Glycogen

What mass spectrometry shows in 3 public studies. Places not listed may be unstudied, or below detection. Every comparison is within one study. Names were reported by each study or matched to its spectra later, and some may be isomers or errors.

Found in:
  liver (Mus musculus)  1 study
  hippocampus (Mus musculus)  1 study
  cortex (Mus musculus)  1 study
  dorsal vagal complex (Mus musculus)  1 study
  lung (Mus musculus)  1 study

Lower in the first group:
  decapitation and cryopreservation vs focused microwave fixation [dorsal vagal complex of mice]: 2.3-fold (n=3)